== Sus scrofa WD repeat domain 47 (WDR47) ==

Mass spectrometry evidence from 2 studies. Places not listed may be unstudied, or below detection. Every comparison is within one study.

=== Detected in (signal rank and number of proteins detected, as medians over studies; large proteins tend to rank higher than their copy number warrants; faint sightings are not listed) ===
  cerebral cortex: #720 of 4600 (1 study)
  caudate nucleus: #840 of 5100 (1 study)
  pituitary gland: #3000 of 6400 (1 study)